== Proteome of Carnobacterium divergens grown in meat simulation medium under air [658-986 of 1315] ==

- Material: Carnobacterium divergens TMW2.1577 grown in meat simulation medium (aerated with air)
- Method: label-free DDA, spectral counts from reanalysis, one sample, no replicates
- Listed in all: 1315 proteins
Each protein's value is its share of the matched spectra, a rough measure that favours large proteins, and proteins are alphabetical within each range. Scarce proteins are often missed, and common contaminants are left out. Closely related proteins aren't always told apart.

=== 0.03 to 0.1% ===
- A0A2R8A385 (DNA polymerase III polC-type)
- A0A5F0N2L0 (tRNA threonylcarbamoyladenosine biosynthesis protein TsaE)
- addA (ATP-dependent helicase/nuclease subunit A)
- aroE (Shikimate dehydrogenase (NADP(+)))
- atpC (ATP synthase epsilon chain)
- carA (Carbamoyl phosphate synthase small chain)
- CKN69_00060 (Bacterial membrane protein YfhO)
- CKN69_00240 (Glycosyltransferase)
- CKN69_00280 (GntR family transcriptional regulator)
- CKN69_00405 (ArsR family transcriptional regulator)
- CKN69_00485 (RNase adapter RapZ)
- CKN69_00505 (Thioredoxin)
- CKN69_00540 (SorC family transcriptional regulator)
- CKN69_00600 (DUF1015 domain-containing protein)
- CKN69_00605 (Short chain dehydrogenase)
- CKN69_00770 (Histidine phosphatase family protein)
- CKN69_00785 (Site-specific integrase)
- CKN69_01015 (Uncharacterized protein)
- CKN69_01045 (Bacteriocin immunity protein)
- CKN69_01130 (DUF5085 domain-containing protein)
- CKN69_01175 (YxeA family protein)
- CKN69_01210 (Multidrug ABC transporter ATP-binding protein)
- CKN69_01250 (Macrolide ABC transporter ATP-binding protein)
- CKN69_01265 (Beta-lactamase-related domain-containing protein)
- CKN69_01400 (DNA-binding response regulator)
- CKN69_01565 (D-alanyl-D-alanine carboxypeptidase)
- CKN69_01575 (Hydrolase)
- CKN69_01945 (UDP-N-acetylglucosamine 4-epimerase)
- CKN69_01965 (Glycosyltransferase 2-like domain-containing protein)
- CKN69_01985 (Deoxynucleoside kinase)
- CKN69_02010 (Nucleoside triphosphate/diphosphate phosphatase)
- CKN69_02015 (SGNH/GDSL hydrolase family protein)
- CKN69_02030 (Transcriptional repressor)
- CKN69_02110 (Magnesium-transporting ATPase)
- CKN69_02185 (DUF4097 domain-containing protein)
- CKN69_02210 (TIGR01212 family radical SAM protein)
- CKN69_02315 (Histidine phosphatase family protein)
- CKN69_02745 (Cysteine synthase)
- CKN69_02750 (PTS sugar transporter subunit IIABC)
- CKN69_02785 (Regulatory protein YycH-like domain-containing protein)
- CKN69_03040 (FadR family transcriptional regulator)
- CKN69_03200 (YdhG-like domain-containing protein)
- CKN69_03210 (Mga helix-turn-helix domain-containing protein)
- CKN69_03340 (dUTP diphosphatase)
- CKN69_03360 (VOC family protein)
- CKN69_03375 (Uncharacterized protein)
- CKN69_03455 (Heptaprenyl diphosphate synthase)
- CKN69_03535 (CoA-disulfide reductase)
- CKN69_03540 (Rhodanese-like domain-containing protein)
- CKN69_03555 (Class I SAM-dependent methyltransferase)
- CKN69_03560 (DUF969 domain-containing protein)
- CKN69_03790 (Energy-coupling factor transporter ATP-binding protein EcfA2)
- CKN69_03925 (NrdH-redoxin)
- CKN69_03990 (Mga helix-turn-helix domain-containing protein)
- CKN69_03995 (Multidrug ABC transporter ATP-binding protein)
- CKN69_04000 (Multidrug ABC transporter ATP-binding protein)
- CKN69_04185 (GntR family transcriptional regulator)
- CKN69_04415 (PTS system sucrose-specific EIIBCA component)
- CKN69_04525 (protein-N(pi)-phosphohistidine--sucrose phosphotransferase)
- CKN69_04570 (GGDEF domain-containing protein)
- CKN69_04605 (DUF72 domain-containing protein)
- CKN69_04745 (Family 65 glycosyl hydrolase)
- CKN69_04955 (Chorismate mutase)
- CKN69_04960 (Glyoxalase/bleomycin resistance/extradiol dioxygenase family protein)
- CKN69_05220 (XRE family transcriptional regulator)
- CKN69_05300 (Ferredoxin--NADP reductase)
- CKN69_05450 (TetR/AcrR family transcriptional regulator)
- CKN69_05470 (DUF2200 domain-containing protein)
- CKN69_05535 (histidine kinase)
- CKN69_05625 (Methionine ABC transporter ATP-binding protein)
- CKN69_05635 (Arsenate reductase family protein)
- CKN69_05640 (Rod shape-determining protein RodA)
- CKN69_05665 (Ring-cleaving dioxygenase)
- CKN69_05715 (Permease)
- CKN69_05755 (ABC-2 type transporter transmembrane domain-containing protein)
- CKN69_05790 (SHOCT domain-containing protein)
- CKN69_05850 (Nitroreductase family protein)
- CKN69_05860 (Transcriptional regulator)
- CKN69_05875 (NAD-dependent epimerase/dehydratase domain-containing protein)
- CKN69_05955 (ABC transporter ATP-binding protein)
- CKN69_06010 (SAM-dependent methyltransferase)
- CKN69_06390 (Carboxymuconolactone decarboxylase family protein)
- CKN69_06405 (LacI family transcriptional regulator)
- CKN69_06530 (PadR family transcriptional regulator)
- CKN69_06780 (Oxidoreductase)
- CKN69_06945 (Oxidoreductase)
- CKN69_07040 (Amino acid ABC transporter ATP-binding protein)
- CKN69_07085 (Sugar ABC transporter ATP-binding protein)
- CKN69_07105 (Cell wall anchor protein)
- CKN69_07140 (LacI family transcriptional regulator)
- CKN69_07175 (Transaldolase)
- CKN69_07250 (histidine kinase)
- CKN69_07585 (Peptidyl-prolyl cis-trans isomerase)
- CKN69_07635 (Aminotransferase)
- CKN69_07915 (Methionine gamma-lyase)
- CKN69_07930 (Glycerophosphodiester phosphodiesterase)
- CKN69_07985 (Homoserine dehydrogenase)
- CKN69_08010 (Glycosyltransferase)
- CKN69_08030 (Uncharacterized protein)
- CKN69_08175 (ABC transporter permease)
- CKN69_08205 (Antibiotic biosynthesis monooxygenase)
- CKN69_08235 (ABC transporter ATP-binding protein)
- CKN69_08305 (NodB homology domain-containing protein)
- CKN69_08360 (tRNA-binding protein)
- CKN69_08440 (ABC transporter ATP-binding protein)
- CKN69_08565 (50S rRNA methyltransferase)
- CKN69_08600 (Acyl-CoA thioester hydrolase)
- CKN69_08665 (PTS system sucrose-specific EIIBCA component)
- CKN69_08850 (HD domain-containing protein)
- CKN69_08860 (Pyruvate dehydrogenase)
- CKN69_08960 (LemA family protein)
- CKN69_08970 (Uncharacterized protein)
- CKN69_09010 (Alanine racemase)
- CKN69_09115 (Zinc ABC transporter substrate-binding protein)
- CKN69_09135 (Pur operon repressor)
- CKN69_09160 (Cobalt ABC transporter ATP-binding protein)
- CKN69_09375 (NEAT domain-containing protein)
- CKN69_09585 (LD-carboxypeptidase)
- CKN69_09625 (N-acetylmuramoyl-L-alanine amidase)
- CKN69_09700 (Transcriptional repressor CcpN)
- CKN69_09725 (Phosphohydrolase)
- CKN69_09835 (tRNA (Adenine(22)-N(1))-methyltransferase TrmK)
- CKN69_09880 (Uncharacterized protein)
- CKN69_09910 (D-ribose ABC transporter substrate-binding protein)
- CKN69_10075 (ABC transporter substrate-binding protein)
- CKN69_10100 (Protease)
- CKN69_10105 (LD-carboxypeptidase)
- CKN69_10285 (DegV family protein)
- CKN69_10295 (Dihydrofolate reductase)
- CKN69_10340 (DeoR family transcriptional regulator)
- CKN69_10385 (DNA replication protein DnaD)
- CKN69_10400 (Cell wall elongation regulator TseB-like domain-containing protein)
- CKN69_10420 (Thioesterase)
- CKN69_10500 (histidine kinase)
- CKN69_10525 (N-acetyltransferase)
- CKN69_10675 (Hydrolase)
- CKN69_10830 (Thiamine diphosphokinase)
- CKN69_10895 (YdbC family protein)
- CKN69_10910 (Fatty acid-binding protein DegV)
- CKN69_10935 (ABC transporter permease)
- CKN69_10995 (HD domain-containing protein)
- CKN69_11020 (Acetylxylan esterase)
- CKN69_11130 (DNA polymerase III subunit delta)
- CKN69_11195 (DUF1507 domain-containing protein)
- CKN69_11265 (Glutamate dehydrogenase)
- CKN69_11285 (Cof-type HAD-IIB family hydrolase)
- CKN69_11330 (TrkA family potassium uptake protein)
- CKN69_11335 (DNA-binding response regulator)
- CKN69_11345 (Uncharacterized protein)
- CKN69_11890 (Dihydrofolate synthase/folylpolyglutamate synthase)
- CKN69_11960 (Iron ABC transporter ATP-binding protein)
- CKN69_12030 (GNAT family N-acetyltransferase)
- CKN69_12050 (Phosphatase)
- CKN69_12055 (Toxic anion resistance protein)
- CKN69_12190 (Nucleic acid-binding protein)
- CKN69_12215 (bis(5'-nucleosyl)-tetraphosphatase (symmetrical))
- CKN69_12270 (5-formyltetrahydrofolate cyclo-ligase)
- CKN69_12280 (Uncharacterized protein)
- CKN69_12365 (Peptide transporter)
- CKN69_12430 (dTTP/UTP pyrophosphatase)
- CKN69_12595 (Transporter)
- CKN69_12610 (TlyA family RNA methyltransferase)
- CKN69_12795 (Uncharacterized protein)
- CKN69_12855 (Diacylglycerol glucosyltransferase)
- CKN69_12950 (DNA-binding response regulator)
- CKN69_12965 (Sodium ABC transporter ATP-binding protein)
- CKN69_13180 (Resolvase)
- coaE (Dephospho-CoA kinase)
- dacA (Diadenylate cyclase)
- dapB (4-hydroxy-tetrahydrodipicolinate reductase)
- dhaK (Dihydroxyacetone kinase subunit DhaK)
- divIB (Cell division protein DivIB)
- efp (Elongation factor P)
- ezrA (Septation ring formation regulator EzrA)
- ftsA (Cell division protein FtsA)
- ftsY (Signal recognition particle receptor FtsY)
- gdhA (Glutamate dehydrogenase)
- glmS (Glutamine--fructose-6-phosphate aminotransferase [isomerizing])
- glmU (Bifunctional protein GlmU)
- glyA (Serine hydroxymethyltransferase)
- glyS (Glycine--tRNA ligase beta subunit)
- hemL (Glutamate-1-semialdehyde 2,1-aminomutase)
- hisS (Histidine--tRNA ligase)
- infC (Translation initiation factor IF-3)
- luxS (S-ribosylhomocysteine lyase)
- menH (Putative 2-succinyl-6-hydroxy-2,4-cyclohexadiene-1-carboxylate synthase)
- metK (S-adenosylmethionine synthase)
- mgsA (Methylglyoxal synthase)
- minC (Probable septum site-determining protein MinC)
- mrnC (Mini-ribonuclease 3)
- murE (UDP-N-acetylmuramoyl-L-alanyl-D-glutamate--2,6-diaminopimelate ligase)
- murQ (N-acetylmuramic acid 6-phosphate etherase)
- MX635_00610 (Histidine phosphatase family protein)
- MX635_00830 (Acyl-CoA thioesterase)
- MX635_01130 (S-adenosyl-l-methionine hydroxide adenosyltransferase family protein)
- MX635_01920 (Alpha/beta hydrolase)
- MX635_02145 (Cof-type HAD-IIB family hydrolase)
- MX635_02525 (ATPase involved in DNA repair)
- MX635_03200 (ABC transporter ATP-binding protein/permease)
- MX635_04115 (Pseudouridine synthase)
- MX635_04550 (Proline/glycine betaine ABC transporter permease)
- MX635_06245 (GAF domain-containing protein)
- MX635_06715 (TetR/AcrR family transcriptional regulator)
- MX635_07415 (Universal stress protein)
- MX635_09615 (GNAT family N-acetyltransferase)
- MX635_10175 (PD-(D/E)XK motif protein)
- MX635_10185 (Cytosine-specific methyltransferase)
- MX635_10355 (Methylated-DNA--protein-cysteine methyltransferase)
- MX635_10480 (ABC transporter substrate-binding protein/permease)
- MX635_13115 (Universal stress protein)
- MX635_13265 (DUF948 domain-containing protein)
- nfo (Probable endonuclease 4)
- nrdR (Transcriptional repressor NrdR)
- parC (DNA topoisomerase 4 subunit A)
- pfkB (Tagatose-6-phosphate kinase)
- prfC (Peptide chain release factor 3)
- purR (Pur operon repressor)
- pyrB (Aspartate carbamoyltransferase)
- pyrF (Orotidine 5'-phosphate decarboxylase)
- pyrH (Uridylate kinase)
- RAK27_03110 (6-phospho-beta-glucosidase)
- RAK27_06455 (TIGR00282 family metallophosphoesterase)
- RAK27_12575 (Class I SAM-dependent methyltransferase)
- RAK27_13050 (ParB/RepB/Spo0J family partition protein)
- RAK27_14715 (Cation-transporting P-type ATPase)
- RAK27_15350 (Peptidoglycan hydrolase)
- RAK27_15790 (Peptide ABC transporter substrate-binding protein)
- RAK27_15985 (Cold-shock protein)
- RAK27_16805 (Pyruvate carboxylase)
- RAK27_17100 (Osmoprotectant ABC transporter substrate-binding protein)
- RAK27_17925 (LysR family transcriptional regulator)
- rapZ (RNase adapter RapZ)
- rbfA (Ribosome-binding factor A)
- recD2 (ATP-dependent RecD2 DNA helicase)
- recX (Regulatory protein RecX)
- rho (Transcription termination factor Rho)
- rpiA (Ribose-5-phosphate isomerase A)
- rplR (Large ribosomal subunit protein uL18)
- rpsT (Small ribosomal subunit protein bS20)
- rsmI (Ribosomal RNA small subunit methyltransferase I)
- ruvA (Holliday junction branch migration complex subunit RuvA)
- spxA (Global transcriptional regulator Spx)
- tagU (Polyisoprenyl-teichoic acid--peptidoglycan teichoic acid transferase TagU)
- tmk (Thymidylate kinase)
- trmB (tRNA (guanine-N(7)-)-methyltransferase)
- trmFO (Methylenetetrahydrofolate--tRNA-(uracil-5-)-methyltransferase TrmFO)
- trxB (Thioredoxin reductase)
- walK (histidine kinase)
- whiA (Probable cell division protein WhiA)
- xerD (Tyrosine recombinase XerD)
- yabA (Replication initiation control protein YabA)

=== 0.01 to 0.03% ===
- alaS (Alanine--tRNA ligase)
- argR (Arginine repressor)
- azoR (FMN dependent NADH:quinone oxidoreductase)
- CKN69_00070 (YbbR-like family protein)
- CKN69_00345 (Cell division protein FtsX)
- CKN69_00755 (DUF1149 domain-containing protein)
- CKN69_00795 (Transcriptional regulator)
- CKN69_01035 (Lipoprotein)
- CKN69_01125 (Uncharacterized protein)
- CKN69_01145 (Pentapeptide repeat-containing protein)
- CKN69_01285 (Methyltransferase type 12)
- CKN69_01780 (Metallophosphoesterase)
- CKN69_01880 (Glucosyl transferase GtrII family protein)
- CKN69_01950 (UDP-phosphate galactose phosphotransferase)
- CKN69_02220 (MFS transporter)
- CKN69_02380 (Sporulation initiation inhibitor protein Soj)
- CKN69_03270 (Probable transcriptional regulatory protein CKN69_03270)
- CKN69_03785 (Energy-coupling factor ABC transporter ATP-binding protein)
- CKN69_04065 (MmcQ/YjbR family DNA-binding protein)
- CKN69_04420 (AI-2E family transporter)
- CKN69_04490 (histidine kinase)
- CKN69_04730 (LacI family transcriptional regulator)
- CKN69_04770 (Peptidase U32)
- CKN69_05710 (RpiR family transcriptional regulator)
- CKN69_05725 (DUF871 domain-containing protein)
- CKN69_06215 (GntR family transcriptional regulator)
- CKN69_07665 (Copper-binding protein)
- CKN69_08095 (GNAT family N-acetyltransferase)
- CKN69_08380 (PepSY domain-containing protein)
- CKN69_08475 (Exonuclease)
- CKN69_08490 (HlyC/CorC family transporter)
- CKN69_08655 (Glyoxalase)
- CKN69_08835 (Tautomerase)
- CKN69_09020 (mRNA interferase)
- CKN69_09095 (MazG-like protein)
- CKN69_09495 (Fatty acid-binding protein DegV)
- CKN69_09965 (PucR family transcriptional regulator)
- CKN69_10165 (LysR family transcriptional regulator)
- CKN69_10280 (Lipase)
- CKN69_11325 (HesB/YadR/YfhF family protein)
- CKN69_11450 (Cysteine desulfurase)
- CKN69_12285 (YceG-like family protein)
- CKN69_12375 (Manganese transport regulator)
- CKN69_12590 (ABC transporter ATP-binding protein)
- CKN69_12760 (NlpC/P60 domain-containing protein)
- CKN69_12815 (PadR family transcriptional regulator)
- CKN69_12860 (GGDEF domain-containing protein)
- CKN69_13120 (Pseudouridine synthase)
- cydD (Thiol reductant ABC exporter subunit CydD)
- deoB (Phosphopentomutase)
- ecfT (Energy-coupling factor transporter transmembrane protein EcfT)
- glnQ (Amino acid ABC transporter ATP-binding protein)
- infA (Translation initiation factor IF-1)
- msrA (Peptide methionine sulfoxide reductase MsrA)
- mutY (Adenine DNA glycosylase)
- MX635_01770 (SAM-dependent methyltransferase)
- MX635_02610 (Peptidoglycan DD-metalloendopeptidase family protein)
- MX635_02815 (Universal stress protein)
- MX635_04225 (YitT family protein)
- MX635_04785 (ABC transporter ATP-binding protein/permease)
- MX635_06835 (DUF975 family protein)
- MX635_07120 (Acetyltransferase)
- MX635_09750 (Folate family ECF transporter S component)
- MX635_09865 (DNA starvation/stationary phase protection protein)
- MX635_10710 (Amino acid permease)
- MX635_12650 (DUF956 family protein)
- nadD (Probable nicotinate-nucleotide adenylyltransferase)
- pcp (Pyrrolidone-carboxylate peptidase)
- ppaC (Probable manganese-dependent inorganic pyrophosphatase)
- RAK27_01965 (YhgE/Pip domain-containing protein)
- RAK27_02260 (ABC transporter ATP-binding protein)
- RAK27_02875 (Cof-type HAD-IIB family hydrolase)
- RAK27_06970 (Helix-turn-helix domain-containing protein)
- RAK27_15560 (Aldo/keto reductase)
- RAK27_16595 (ABC transporter ATP-binding protein)
- recR (Recombination protein RecR)
- rseP (Zinc metalloprotease)
- wecB (UDP-N-acetylglucosamine 2-epimerase (non-hydrolyzing))